**Proteins of the liver of sham-operated adult male C57BL/6J mice**

Adult male C57BL/6J mice underwent a sham abdominal operation as the control for subdiaphragmatic vagotomy, which cuts the vagus nerve fibres that carry parasympathetic signals between the brain and the liver and gut. Livers were collected a week after surgery in the middle of the light phase, ground frozen and digested. The peptides were then dimethyl-labelled, with this sample carrying the light label.

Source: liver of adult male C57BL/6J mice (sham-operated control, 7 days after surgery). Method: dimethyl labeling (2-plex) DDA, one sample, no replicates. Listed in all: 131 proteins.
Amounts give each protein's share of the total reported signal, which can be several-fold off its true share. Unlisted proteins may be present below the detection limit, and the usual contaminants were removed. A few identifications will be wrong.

| rank | symbol | protein | amount (%) |
| --- | --- | --- | --- |
| 1 | Cps1 | Carbamoyl-phosphate synthase [ammonia], mitochondrial | 16 |
| 2 | Hba | Hemoglobin subunit alpha | 7.3 |
| 3 | Hbb-b1/Hbb-b2 | Hemoglobin subunit beta-1 | 4.2 |
| 4 | Ass1 | Argininosuccinate synthase | 4.2 |
| 5 | Adh1 | Alcohol dehydrogenase 1 | 3.3 |
| 6 | Gstm1 | Glutathione S-transferase Mu 1 | 3.1 |
| 7 | Bhmt | Betaine--homocysteine S-methyltransferase 1 | 2.7 |
| 8 | P4hb | Protein disulfide-isomerase | 2.6 |
| 9 | Actg1/Actb | Actin, cytoplasmic 2 | 2.4 |
| 10 | Hspd1 | 60 kDa heat shock protein, mitochondrial | 2.3 |
| 11 | Gsta3 | Glutathione S-transferase A3 | 2.3 |
| 12 | Acaa2 | 3-ketoacyl-CoA thiolase, mitochondrial | 1.9 |
| 13 | Gstp1/Gstp2 | Glutathione S-transferase P 1 | 1.8 |
| 14 | Aldob | Fructose-bisphosphate aldolase B | 1.7 |
| 15 | Rgn | Regucalcin | 1.6 |
| 16 | Hspa2/Hspa8/Hspa1a/… | Heat shock-related 70 kDa protein 2 | 1.6 |
| 17 | Atp5f1b | ATP synthase F(1) complex catalytic subunit beta, mitochondrial | 1.4 |
| 18 | Alb | Albumin | 1.4 |
| 19 | Gapdh | Glyceraldehyde-3-phosphate dehydrogenase | 1.4 |
| 20 | Ywhag | 14-3-3 protein gamma | 1.3 |
| 21 | Cyb5a | Cytochrome b5 | 1.2 |
| 22 | Aldh2 | Aldehyde dehydrogenase, mitochondrial | 1.2 |
| 23 | Sod1 | Superoxide dismutase [Cu-Zn] | 1.1 |
| 24 | Ywhae | 14-3-3 protein epsilon | 1.1 |
| 25 | Ca3 | Carbonic anhydrase 3 | 1 |
| 26 | Eno1 | Alpha-enolase | 0.95 |
| 27 | Ahcy | Adenosylhomocysteinase | 0.94 |
| 28 | Hist1h2bp/H2bc12/H2bc4/… | Histone H2B type 1-P | 0.91 |
| 29 | Cat | Catalase | 0.85 |
| 30 | H4c1 | Histone H4 | 0.8 |
| 31 | Eef1a1/Eef1a2 | Elongation factor 1-alpha 1 | 0.74 |
| 32 | Atp5f1a | ATP synthase F(1) complex subunit alpha, mitochondrial | 0.74 |
| 33 | Ldha | L-lactate dehydrogenase A chain | 0.71 |
| 34 | Aldh1l1 | Cytosolic 10-formyltetrahydrofolate dehydrogenase | 0.68 |
| 35 | Scp2 | Sterol carrier protein 2 | 0.66 |
| 36 | Fbp1 | Fructose-1,6-bisphosphatase 1 | 0.64 |
| 37 | Prdx1 | Peroxiredoxin-1 | 0.6 |
| 38 | Mgst1 | Microsomal glutathione S-transferase 1 | 0.51 |
| 39 | Arg1 | Arginase-1 | 0.51 |
| 40 | Hsd17b10 | 3-hydroxyacyl-CoA dehydrogenase type-2 | 0.51 |
| 41 | Fabp1 | Fatty acid-binding protein, liver | 0.49 |
| 42 | Uox | Uricase | 0.47 |
| 43 | Aldh1a1 | Aldehyde dehydrogenase 1A1 | 0.44 |
| 44 | Glud1 | Glutamate dehydrogenase 1, mitochondrial | 0.43 |
| 45 | Mdh1 | Malate dehydrogenase, cytoplasmic | 0.39 |
| 46 | Gnmt | Glycine N-methyltransferase | 0.38 |
| 47 | Akr1c13 | Aldo-keto reductase family 1 member C13 | 0.36 |
| 48 | Otc | Ornithine transcarbamylase, mitochondrial | 0.33 |
| 49 | Mup18/Mup1/Mup6/… | Major urinary protein 18 | 0.32 |
| 50 | Nherf1 | Na(+)/H(+) exchange regulatory cofactor NHE-RF1 | 0.32 |
| 51 | Krt8 | Keratin, type II cytoskeletal 8 | 0.3 |
| 52 | Hmgcs2 | Hydroxymethylglutaryl-CoA synthase, mitochondrial | 0.27 |
| 53 | Sord | Sorbitol dehydrogenase | 0.27 |
| 54 | Akr1c6 | Estradiol 17 beta-dehydrogenase 5 | 0.26 |
| 55 | Slc25a5/Slc25a4/Slc25a31 | ADP/ATP translocase 2 | 0.25 |
| 56 | Selenbp2/Selenbp1 | Selenium-binding protein 2 | 0.25 |
| 57 | Rrbp1 | Ribosome-binding protein 1 | 0.24 |
| 58 | Hsp90ab1 | Heat shock protein HSP 90-beta | 0.23 |
| 59 | Inmt | Indolethylamine N-methyltransferase | 0.23 |
| 60 | H2ac13/Hist1h2ap/H2ac4/… | Histone H2A type 1-I | 0.22 |
| 61 | Hpd | 4-hydroxyphenylpyruvate dioxygenase | 0.22 |
| 62 | Rida | 2-iminobutanoate/2-iminopropanoate deaminase | 0.21 |
| 63 | Krt18 | Keratin, type I cytoskeletal 18 | 0.2 |
| 64 | Calr | Calreticulin | 0.2 |
| 65 | Ugt2b17 | UDP-glucuronosyltransferase 2B17 | 0.19 |
| 66 | Arhgef40 | Rho guanine nucleotide exchange factor 40 | 0.19 |
| 67 | Gstz1 | Maleylacetoacetate isomerase | 0.19 |
| 68 | Hsp90b1 | Endoplasmin | 0.18 |
| 69 | Dbi | Acyl-CoA-binding protein | 0.17 |
| 70 | Hadh | Hydroxyacyl-coenzyme A dehydrogenase, mitochondrial | 0.17 |
| 71 | Pgrmc1 | Membrane-associated progesterone receptor component 1 | 0.16 |
| 72 | Hspe1 | 10 kDa heat shock protein, mitochondrial | 0.15 |
| 73 | H3-5/H3-3a/H3c1 | Histone H3.3C | 0.14 |
| 74 | Cct7 | T-complex protein 1 subunit eta | 0.14 |
| 75 | Cyp1a2 | Cytochrome P450 1A2 | 0.14 |
| 76 | Tpi1 | Triosephosphate isomerase | 0.14 |
| 77 | Acaa1b/Acaa1a | 3-ketoacyl-CoA thiolase B, peroxisomal | 0.13 |
| 78 | Eef2 | Elongation factor 2 | 0.12 |
| 79 | Idh1 | Isocitrate dehydrogenase [NADP] cytoplasmic | 0.12 |
| 80 | Hadha | Trifunctional enzyme subunit alpha, mitochondrial | 0.11 |
| 81 | Ddt | D-dopachrome decarboxylase | 0.11 |
| 82 | Tkfc | Triokinase/FMN cyclase | 0.11 |
| 83 | Ppia | Peptidyl-prolyl cis-trans isomerase A | 0.11 |
| 84 | Mat1a | S-adenosylmethionine synthase isoform type-1 | 0.1 |
| 85 | Decr1 | 2,4-dienoyl-CoA reductase [(3E)-enoyl-CoA-producing], mitochondrial | 0.099 |
| 86 | Ywhaz | 14-3-3 protein zeta/delta | 0.097 |
| 87 | Prdx6 | Peroxiredoxin-6 | 0.092 |
| 88 | Pgk1 | Phosphoglycerate kinase 1 | 0.09 |
| 89 | Tubb5/Tubb2b/Tubb2a/… | Tubulin beta-5 chain | 0.081 |
| 90 | Etfa | Electron transfer flavoprotein subunit alpha, mitochondrial | 0.08 |
| 91 | Acox1 | Peroxisomal acyl-coenzyme A oxidase 1 | 0.073 |
| 92 | Ces3a/Ces3b | Carboxylesterase 3A | 0.071 |
| 93 | Hspa5 | Endoplasmic reticulum chaperone BiP | 0.065 |
| 94 | Aldh8a1 | 2-aminomuconic semialdehyde dehydrogenase | 0.06 |
| 95 | Gpx1 | Glutathione peroxidase 1 | 0.053 |
| 96 | Ppp1r7 | Protein phosphatase 1 regulatory subunit 7 | 0.051 |
| 97 | Acat1 | Acetyl-CoA acetyltransferase, mitochondrial | 0.051 |
| 98 | Ces1d | Carboxylesterase 1D | 0.047 |
| 99 | Fasn | Fatty acid synthase | 0.046 |
| 100 | Rplp2 | Large ribosomal subunit protein P2 | 0.046 |
| 101 | Akr1a1 | Aldo-keto reductase family 1 member A1 | 0.045 |
| 102 | Dmgdh | Dimethylglycine dehydrogenase, mitochondrial | 0.043 |
| 103 | C3 | Complement C3 | 0.04 |
| 104 | Hgd | Homogentisate 1,2-dioxygenase | 0.039 |
| 105 | Hadhb | Trifunctional enzyme subunit beta, mitochondrial | 0.039 |
| 106 | Acsl1 | Long-chain-fatty-acid--CoA ligase 1 | 0.033 |
| 107 | Aldh6a1 | Methylmalonate-semialdehyde/malonate-semialdehyde dehydrogenase [acylating], mitochondrial | 0.032 |
| 108 | Cyp2c29 | Cytochrome P450 2C29 | 0.032 |
| 109 | Txn | Thioredoxin | 0.03 |
| 110 | Plec | Plectin | 0.029 |
| 111 | Cth | Cystathionine gamma-lyase | 0.027 |
| 112 | Ftcd | Formimidoyltransferase-cyclodeaminase | 0.026 |
| 113 | Hal | Histidine ammonia-lyase | 0.024 |
| 114 | Haao | 3-hydroxyanthranilate 3,4-dioxygenase | 0.022 |
| 115 | Pygb/Pygm/Pygl | Glycogen phosphorylase, brain form | 0.02 |
| 116 | Ephx2 | Bifunctional epoxide hydrolase 2 | 0.019 |
| 117 | Ivd | Isovaleryl-CoA dehydrogenase, mitochondrial | 0.019 |
| 118 | H1-4 | Histone H1.4 | 0.019 |
| 119 | Cyp2e1 | Cytochrome P450 2E1 | 0.018 |
| 120 | Uqcrc1 | Cytochrome b-c1 complex subunit 1, mitochondrial | 0.017 |
| 121 | Cyp2d11/Cyp2d10/Cyp2d9/… | Cytochrome P450 2D11 | 0.015 |
| 122 | Raly | RNA-binding protein Raly | 0.012 |
| 123 | Got2 | Aspartate aminotransferase, mitochondrial | 0.012 |
| 124 | Iqgap2 | Ras GTPase-activating-like protein IQGAP2 | 0.012 |
| 125 | Ugp2 | UTP--glucose-1-phosphate uridylyltransferase | 0.0084 |
| 126 | Uba1 | Ubiquitin-like modifier-activating enzyme 1 | 0.0073 |
| 127 | Pah | Phenylalanine-4-hydroxylase | 0.0071 |
| 128 | Mettl26 | Methyltransferase-like 26 | 0.0067 |
| 129 | Pgm1 | Phosphoglucomutase-1 | 0.0065 |
| 130 | Aldh4a1 | Delta-1-pyrroline-5-carboxylate dehydrogenase, mitochondrial | 0.0033 |
| 131 | Fah | Fumarylacetoacetase | 0.0025 |

Carbamoyl-phosphate synthase 1 leads the list, and the other urea-cycle enzymes argininosuccinate synthase, arginase-1 and ornithine transcarbamylase are also present, as are methyl-group enzymes (Bhmt, Ahcy, Gnmt) and several glutathione S-transferases. This combination is typical of hepatocytes. The prominent haemoglobin chains come from blood retained in the unperfused organ and not from liver cells themselves. Values are each protein's percentage share of the summed intensity, not absolute amounts.